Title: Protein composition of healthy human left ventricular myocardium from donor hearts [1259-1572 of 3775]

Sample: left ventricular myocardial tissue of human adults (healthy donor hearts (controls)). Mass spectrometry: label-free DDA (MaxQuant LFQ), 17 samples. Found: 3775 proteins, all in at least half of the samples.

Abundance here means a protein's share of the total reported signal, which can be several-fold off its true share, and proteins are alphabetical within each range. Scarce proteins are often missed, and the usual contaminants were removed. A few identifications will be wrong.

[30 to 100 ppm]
symbol	description
ABCE1	ATP-binding cassette sub-family E member 1
ACSF2	Medium-chain acyl-CoA ligase ACSF2, mitochondrial
ACTB	Actin, cytoplasmic 1
ADD1	Alpha-adducin
ADD3	Gamma-adducin
AMT	Aminomethyltransferase, mitochondrial
AP2M1	AP-2 complex subunit mu
APOA4	Apolipoprotein A-IV
APOE	Apolipoprotein E
ARF4	ADP-ribosylation factor 4
ASPH	Aspartyl/asparaginyl beta-hydroxylase
BLVRA	Biliverdin reductase A
BTF3	Transcription factor BTF3
CBR4	3-oxoacyl-[acyl-carrier-protein] reductase
CD59	CD59 glycoprotein
CFH	Complement factor H
CHMP4B	Charged multivesicular body protein 4b
CILP	Cartilage intermediate layer protein 1
CLIC5	Chloride intracellular channel protein 5
COASY	Bifunctional coenzyme A synthase
COPG1	Coatomer subunit gamma-1
COPS3	COP9 signalosome complex subunit 3
COPS5	COP9 signalosome complex subunit 5
COX6A1	Cytochrome c oxidase subunit 6A1, mitochondrial
CTTN	Src substrate cortactin
CUL4A	Cullin-4A
CYFIP1	Cytoplasmic FMR1-interacting protein 1
DDAH2	Putative hydrolase DDAH2
DDX6	Probable ATP-dependent RNA helicase DDX6
DDX60L	Probable ATP-dependent RNA helicase DDX60-like
DNAJB6	DnaJ homolog subfamily B member 6
DST	Dystonin
DYNLRB1	Dynein light chain roadblock-type 1
ECSIT	Evolutionarily conserved signaling intermediate in Toll pathway, mitochondrial
EIF4G2	Eukaryotic translation initiation factor 4 gamma 2
EIF5	Eukaryotic translation initiation factor 5
EMC1	ER membrane protein complex subunit 1
EPB41L2	Band 4.1-like protein 2
ERLIN2	Erlin-2
F2	Prothrombin
FBLN1	Fibulin-1
FBLN5	Fibulin-5
FITM2	Acyl-coenzyme A diphosphatase FITM2
FLII	Protein flightless-1 homolog
FRY	FRY microtubule binding protein
GART	Trifunctional purine biosynthetic protein adenosine-3
GCN1	Stalled ribosome sensor GCN1
GLOD4	Glyoxalase domain-containing protein 4
GLRX3	Glutaredoxin-3
GSS	Glutathione synthetase
HEBP1	Heme-binding protein 1
HNRNPDL	Heterogeneous nuclear ribonucleoprotein D-like
HPRT1	Hypoxanthine-guanine phosphoribosyltransferase
HSD17B8	(3R)-3-hydroxyacyl-CoA dehydrogenase
HTRA2	Serine protease HTRA2, mitochondrial
IDE	Insulin-degrading enzyme
IGHG3	Immunoglobulin heavy constant gamma 3
IGLC3/IGLC2	Immunoglobulin lambda constant 3
ITGB1BP2	Integrin beta-1-binding protein 2
KATNAL2	Katanin p60 ATPase-containing subunit A-like 2
KCTD12	BTB/POZ domain-containing protein KCTD12
KLC1	Kinesin light chain 1
LMAN2	Vesicular integral-membrane protein VIP36
LYPLA1	Acyl-protein thioesterase 1
MACF1	Microtubule actin crosslinking factor 1
MAPRE1	Microtubule-associated protein RP/EB family member 1
MCTS1/MCTS2	Malignant T-cell-amplified sequence 1
MRPS27	Small ribosomal subunit protein mS27
MRPS31	Small ribosomal subunit protein mS31
MRPS7	Small ribosomal subunit protein uS7m
MRPS9	Small ribosomal subunit protein uS9m
MT-ND2	NADH-ubiquinone oxidoreductase chain 2
MTARC2	Mitochondrial amidoxime reducing component 2
MYL9	Myosin regulatory light polypeptide 9
NAXD	ATP-dependent (S)-NAD(P)H-hydrate dehydratase
NDUFAF2	NADH dehydrogenase [ubiquinone] 1 alpha subcomplex assembly factor 2
OXSR1	Serine/threonine-protein kinase OSR1
PARVB	Beta-parvin
PCYT2	Ethanolamine-phosphate cytidylyltransferase
PDK4	[Pyruvate dehydrogenase (acetyl-transferring)] kinase isozyme 4, mitochondrial
PFDN5	Prefoldin subunit 5
PFDN6	Prefoldin subunit 6
PLCL1	Inactive phospholipase C-like protein 1
PRDX4	Peroxiredoxin-4
PSMD14	26S proteasome non-ATPase regulatory subunit 14
PSMD7	26S proteasome non-ATPase regulatory subunit 7
PTPA	Serine/threonine-protein phosphatase 2A activator
RBM17	Splicing factor 45
ROCK2	Rho-associated protein kinase 2
RPL13A	Large ribosomal subunit protein uL13
RPL17	Large ribosomal subunit protein uL22
RPL21	Large ribosomal subunit protein eL21
RPS11	Small ribosomal subunit protein uS17
RPS21	Small ribosomal subunit protein eS21
RPS24	Small ribosomal subunit protein eS24
RPS5	Small ribosomal subunit protein uS7
S100A8	Protein S100-A8
SAA1	Serum amyloid A-1 protein
SAA2	Serum amyloid A-2 protein
SAMHD1	Deoxynucleoside triphosphate triphosphohydrolase SAMHD1
SCP2	Sterol carrier protein 2
SDHAF2	Succinate dehydrogenase assembly factor 2, mitochondrial
SEC23A	Protein transport protein Sec23A
SEPTIN11	Septin-11
SERBP1	SERPINE1 mRNA-binding protein 1
SFN	14-3-3 protein sigma
SH3GLB1	Endophilin-B1
SKP1	S-phase kinase-associated protein 1
SNRPD1	Small nuclear ribonucleoprotein Sm D1
SUN2	SUN domain-containing protein 2
SUPV3L1	ATP-dependent RNA helicase SUPV3L1, mitochondrial
TARS1	Threonine--tRNA ligase 1, cytoplasmic
TBCA	Tubulin-specific chaperone A
TFRC	Transferrin receptor protein 1
THBS1	Thrombospondin-1
TRIM28	Transcription intermediary factor 1-beta
TRIM55	Tripartite motif-containing protein 55
TSFM	Elongation factor Ts, mitochondrial
TXLNB	Beta-taxilin
TXNDC5	Thioredoxin domain-containing protein 5
UCHL3	Ubiquitin carboxyl-terminal hydrolase isozyme L3
UFL1	E3 UFM1-protein ligase 1
VPS26A	Vacuolar protein sorting-associated protein 26A
ZYX	Zyxin

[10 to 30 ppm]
symbol	protein name
ABCA8	ABC-type organic anion transporter ABCA8
ABCD3	ATP-binding cassette sub-family D member 3
ACLY	ATP-citrate synthase
ACSS2	Acetyl-coenzyme A synthetase, cytoplasmic
AIMP1	Aminoacyl tRNA synthase complex-interacting multifunctional protein 1
AKAP12	A-kinase anchor protein 12
ALDH1L1	Cytosolic 10-formyltetrahydrofolate dehydrogenase
AP1M1	AP-1 complex subunit mu-1
AP2A2	AP-2 complex subunit alpha-2
APEX1	DNA repair nuclease/redox regulator APEX1
APOH	Beta-2-glycoprotein 1
APPL1	DCC-interacting protein 13-alpha
ARCN1	Coatomer subunit delta
ARHGAP27	Rho GTPase-activating protein 27
ARL3	ADP-ribosylation factor-like protein 3
ARMC1	Armadillo repeat-containing protein 1
ARPC1A	Actin related protein 2/3 complex subunit 1A
ARPC3	Actin-related protein 2/3 complex subunit 3
ASS1	Argininosuccinate synthase
ATP6V1B2	V-type proton ATPase subunit B, brain isoform
B2M	Beta-2-microglobulin
BCO2	Carotenoid-cleaving dioxygenase, mitochondrial
BPHL	Serine hydrolase BPHL
C4orf54	Uncharacterized protein C4orf54
CAB39	Calcium-binding protein 39
CAPZA1	F-actin-capping protein subunit alpha-1
CAVIN3	Caveolae-associated protein 3
CDC42	Cell division control protein 42 homolog
CDC5L	Cell division cycle 5-like protein
CDS2	Phosphatidate cytidylyltransferase 2
CHID1	Chitinase domain-containing protein 1
CIRBP	Cold-inducible RNA-binding protein
CLTB	Clathrin light chain B
CLUH	Clustered mitochondria protein homolog
CNN3	Calponin-3
COMT	Catechol O-methyltransferase
COPE	Coatomer subunit epsilon
COPS7A	COP9 signalosome complex subunit 7a
COPS8	COP9 signalosome complex subunit 8
CPNE1	Copine-1
CPVL	Probable serine carboxypeptidase CPVL
CRK	Adapter molecule crk
CRKL	Crk-like protein
CTNND1	Catenin delta-1
CTSZ	Cathepsin Z
CYRIB	CYFIP-related Rac1 interactor B
DHODH	Dihydroorotate dehydrogenase (quinone), mitochondrial
DPP9	Dipeptidyl peptidase 9
DPT	Dermatopontin
DRG1	Developmentally-regulated GTP-binding protein 1
DYNC1I2	Cytoplasmic dynein 1 intermediate chain 2
DYNLT1	Dynein light chain Tctex-type 1
EARS2	Nondiscriminating glutamyl-tRNA synthetase EARS2, mitochondrial
EHHADH	Peroxisomal bifunctional enzyme
EIF2S3/EIF2S3B	Eukaryotic translation initiation factor 2 subunit 3
EIF3D	Eukaryotic translation initiation factor 3 subunit D
EMILIN2	EMILIN-2
EPM2A	Laforin
ERAP1	Endoplasmic reticulum aminopeptidase 1
ESYT2	Extended synaptotagmin-2
EXOG	Nuclease EXOG, mitochondrial
FAH	Fumarylacetoacetase
FILIP1	Filamin-A-interacting protein 1
FSCN1	Fascin
GLRX5	Glutaredoxin-related protein 5, mitochondrial
GLS	Glutaminase kidney isoform, mitochondrial
GNG7	Guanine nucleotide-binding protein G(I)/G(S)/G(O) subunit gamma-7
GOLGA4	Golgin subfamily A member 4
GPS1	COP9 signalosome complex subunit 1
GPX4	Phospholipid hydroperoxide glutathione peroxidase GPX4
GSPT1	Eukaryotic peptide chain release factor GTP-binding subunit ERF3A
GSTZ1	Maleylacetoacetate isomerase
HARS2	Histidine--tRNA ligase, mitochondrial
HEXB	Beta-hexosaminidase subunit beta
HMGCL	Hydroxymethylglutaryl-CoA lyase, mitochondrial
HNRNPA0	Heterogeneous nuclear ribonucleoprotein A0
HNRNPUL2	Heterogeneous nuclear ribonucleoprotein U-like protein 2
HSPA12B	Heat shock 70 kDa protein 12B
IGKV1-33/IGKV1D-33	Immunoglobulin kappa variable 1-33
IGKV2D-29	Immunoglobulin kappa variable 2D-29
INPP4B	Inositol polyphosphate 4-phosphatase type II
IQGAP2	Ras GTPase-activating-like protein IQGAP2
ITGAV	Integrin alpha-V
KHDRBS1	KH domain-containing, RNA-binding, signal transduction-associated protein 1
LAMP1	Lysosome-associated membrane glycoprotein 1
LAMTOR1	Ragulator complex protein LAMTOR1
LIMS1	LIM and senescent cell antigen-like-containing domain protein 1
MAIP1	m-AAA protease-interacting protein 1, mitochondrial
MAP2K1	Dual specificity mitogen-activated protein kinase kinase 1
MAPK14	Mitogen-activated protein kinase 14
MAPRE2	Microtubule-associated protein RP/EB family member 2
MAT2B	Methionine adenosyltransferase 2 subunit beta
MAVS	Mitochondrial antiviral-signaling protein
ME1	NADP-dependent malic enzyme
MECP2	Methyl-CpG-binding protein 2
MIX23	Protein MIX23
MLEC	Malectin
MMAB	Corrinoid adenosyltransferase MMAB
MRPS35	Small ribosomal subunit protein mS35
MSRA	Mitochondrial peptide methionine sulfoxide reductase
MSRB2	Methionine-R-sulfoxide reductase B2, mitochondrial
MT-CO3	Cytochrome c oxidase subunit 3
MTX1	Metaxin-1
NANS	N-acetylneuraminate-9-phosphate synthase
NAPRT	Nicotinate phosphoribosyltransferase
NCKAP1	Nck-associated protein 1
NDRG1	Protein NDRG1
NDUFB2	NADH dehydrogenase [ubiquinone] 1 beta subcomplex subunit 2, mitochondrial
NDUFV3	NADH dehydrogenase [ubiquinone] flavoprotein 3, mitochondrial
NEK7	Serine/threonine-protein kinase Nek7
NENF	Neudesin
NFU1	NFU1 iron-sulfur cluster scaffold homolog, mitochondrial
NHERF2	Na(+)/H(+) exchange regulatory cofactor NHE-RF2
NIT1	Deaminated glutathione amidase
NUDT19	Acyl-coenzyme A diphosphatase NUDT19
OMA1	Metalloendopeptidase OMA1, mitochondrial
OPA3	Optic atrophy 3 protein
PAICS	Bifunctional phosphoribosylaminoimidazole carboxylase/phosphoribosylaminoimidazole succinocarboxamide synthetase
PAK2	Serine/threonine-protein kinase PAK 2
PDCD5	Programmed cell death protein 5
PERM1	PGC-1 and ERR-induced regulator in muscle protein 1
PFDN2	Prefoldin subunit 2
PGLS	6-phosphogluconolactonase
PICALM	Phosphatidylinositol-binding clathrin assembly protein
PLAA	Phospholipase A-2-activating protein
PLPBP	Pyridoxal phosphate homeostasis protein
PNPO	Pyridoxine-5'-phosphate oxidase
POPDC1	Popeye domain-containing protein 1
POPDC2	Popeye domain-containing protein 2
PPIL1	Peptidyl-prolyl cis-trans isomerase-like 1
PPM1F	Protein phosphatase 1F
PPP1R12C	Protein phosphatase 1 regulatory subunit 12C
PPP5C	Serine/threonine-protein phosphatase 5
PRKAB2	5'-AMP-activated protein kinase subunit beta-2
PRKAR2B	cAMP-dependent protein kinase type II-beta regulatory subunit
PRKG1	cGMP-dependent protein kinase 1
PROB1	Proline-rich basic protein 1
PSMD4	26S proteasome non-ATPase regulatory subunit 4
RAB3GAP2	Rab3 GTPase-activating protein non-catalytic subunit
RAB5B	Ras-related protein Rab-5B
RALA	Ras-related protein Ral-A
RBMX	RNA-binding motif protein, X chromosome
RHOT1	Mitochondrial Rho GTPase 1
RO60	RNA-binding protein RO60
RPL10	Ribosomal protein L10
RPL14	Large ribosomal subunit protein eL14
RPL23	Large ribosomal subunit protein uL14
RPL26	Large ribosomal subunit protein uL24
RPL3	Large ribosomal subunit protein uL3
RPL31	Large ribosomal subunit protein eL31
RPL35	Large ribosomal subunit protein uL29
RPS28	Small ribosomal subunit protein eS28
RRAS2	Ras-related protein R-Ras2
RTCA	RNA 3'-terminal phosphate cyclase
SCFD1	Sec1 family domain-containing protein 1
SDHD	Succinate dehydrogenase [ubiquinone] cytochrome b small subunit, mitochondrial
SERPIND1	Heparin cofactor 2
SHMT2	Serine hydroxymethyltransferase, mitochondrial
SLC16A1	Monocarboxylate transporter 1
SMTN	Smoothelin
SNX1	Sorting nexin-1
SNX3	Sorting nexin-3
SOD3	Extracellular superoxide dismutase [Cu-Zn]
SPECC1	Cytospin-B
SSB	Lupus La protein
SUB1	Activated RNA polymerase II transcriptional coactivator p15
SUGT1	Protein SGT1 homolog
SUN1	SUN domain-containing protein 1
SYNE2	Nesprin-2
SYNJ2BP-COX16	Cytochrome c oxidase assembly protein COX16 homolog, mitochondrial
TBRG4	FAST kinase domain-containing protein 4
TIPRL	TIP41-like protein
TMED9	Transmembrane emp24 domain-containing protein 9
TMEM205	Transmembrane protein 205
TMEM70	Transmembrane protein 70, mitochondrial
TMX3	Protein disulfide-isomerase TMX3
TOLLIP	Toll-interacting protein
TPP2	Tripeptidyl-peptidase 2
TRMT10C	tRNA methyltransferase 10 homolog C
TSPO	Translocator protein
TXN2	Thioredoxin, mitochondrial
UBQLN2	Ubiquilin-2
UBR4	E3 ubiquitin-protein ligase UBR4
UBXN1	UBX domain-containing protein 1
USP19	Ubiquitin carboxyl-terminal hydrolase 19
UTRN	Utrophin
VLDLR	Very low-density lipoprotein receptor
VPS29	Vacuolar protein sorting-associated protein 29
WBP11	WW domain-binding protein 11
ZMPSTE24	CAAX prenyl protease 1 homolog